## rocA (1-pyrroline-5-carboxylate dehydrogenase), Staphylococcus aureus

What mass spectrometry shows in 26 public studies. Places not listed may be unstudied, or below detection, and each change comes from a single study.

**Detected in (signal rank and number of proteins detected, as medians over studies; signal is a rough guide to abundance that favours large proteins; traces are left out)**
* cultured cells [#93 of 1300 (21 studies, middle half 40 to 280)]

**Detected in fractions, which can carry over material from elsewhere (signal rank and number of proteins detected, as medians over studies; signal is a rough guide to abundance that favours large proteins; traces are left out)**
* cultured cells, insoluble fraction [#23 of 600 (1 study)]
* cultured cells, cell surface [#28 of 660 (2 studies, 19 to 37)]
* cultured cells, cytoplasm [#48 of 730 (1 study)]

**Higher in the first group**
* Staphylococcus aureus NCTC8325 cultures in Mueller-Hinton broth; stationary phase vs exponential phase: 2.2× (n=4)
* Staphylococcus aureus strain BPH2760 cultured cells; pooled human serum (2 h) vs RPMI 1640 medium (2 h): 3.2× (n=6)
* Staphylococcus aureus strain BPH2819 cultured cells; pooled human serum (2 h) vs RPMI 1640 medium (2 h): 3.4× (n=6)
* secreted proteins (TCA-precipitated culture supernatant) of Staphylococcus aureus USA300 LAC grown in TSB for 15 h; xdrA mutant vs wild type, stationary phase (15 h): 4.1× (n=3)
* Staphylococcus aureus USA300 JE2 strains grown in Mueller-Hinton broth; monensin-resistant mutant 1 vs susceptible parent strain: 1.7× (n=2)
* Staphylococcus aureus USA300 JE2 strains grown in Mueller-Hinton broth; monensin-resistant mutant 2 vs susceptible parent strain: 2.2× (n=2)
* Staphylococcus aureus USA300 JE2 strains grown in Mueller-Hinton broth; monensin-resistant mutant 3 vs susceptible parent strain: 1.8× (n=2)
* Staphylococcus aureus USA300 JE2 strains grown in Mueller-Hinton broth; monensin-resistant mutant 4 vs susceptible parent strain: 1.8× (n=2)
* cells of Staphylococcus aureus USA300 LAC grown in TSB; 6 h vs 3 h of growth: 18× (n=4)
* cells of Staphylococcus aureus USA300 LAC grown in TSB; 16 h vs 3 h of growth: 36× (n=4)
* secreted proteins from Staphylococcus aureus USA300 LAC cultures grown in TSB; 16 h vs 3 h of growth: 3.9× (n=4)
* Staphylococcus aureus JE2 (MRSA) cultures grown on agar; growth on bovine serum vs growth on BHI: 3.6× (n=5)
* Staphylococcus aureus JE2 (MRSA) cultures grown on agar; growth in milk vs growth on BHI: 3.4× (n=5)

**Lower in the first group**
* Staphylococcus aureus USA300 LAC wild-type cells grown in TSB; 500 µM 2,2-dipyridyl (6 h) vs untreated: 4.6× (n=3)
* Staphylococcus aureus USA300 JE2 cultures in BHI broth; cefazolin (16 µg/mL) vs untreated: 1.7× (n=3)
* Staphylococcus aureus NCTC 8325 bacteria adhered to 3D-printed Ti-6Al-4V ELI surfaces for 8 h; TiO2 nanotube surface vs plain 3D-printed titanium surface: 2.8× (n=3)